Title: Canis lupus AMBP – Alpha-1-microglobulin

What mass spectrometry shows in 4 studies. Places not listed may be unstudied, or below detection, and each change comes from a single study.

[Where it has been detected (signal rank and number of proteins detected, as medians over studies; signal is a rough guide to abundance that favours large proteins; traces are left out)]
- blood plasma; rank 72 of 220 (1 study)
- cerebrospinal fluid; rank 170 of 1000 (1 study)
- mammary tumor; rank 660 of 2000 (1 study)

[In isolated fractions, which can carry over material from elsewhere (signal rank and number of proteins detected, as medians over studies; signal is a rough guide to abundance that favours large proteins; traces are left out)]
- blood serum, depleted of abundant proteins; rank 71 of 370 (1 study)
- cerebrospinal fluid, depleted of abundant proteins; rank 130 of 1100 (1 study)
- cerebrospinal fluid, SEC fraction 5; rank 180 of 1200 (1 study)
- cerebrospinal fluid, SEC fraction 4; rank 220 of 1100 (1 study)
- cerebrospinal fluid, extracellular vesicles; rank 310 of 1300 (1 study)

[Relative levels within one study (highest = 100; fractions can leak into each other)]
- fractions of cerebrospinal fluid: depleted of abundant proteins 100, whole 83, SEC fraction 5 56, SEC fraction 4 35, down to extracellular vesicles 26

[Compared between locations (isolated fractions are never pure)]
- pooled cerebrospinal fluid from dogs | SEC fraction 3 (EV-enriched) vs intact CSF | 2.9x lower (n=3)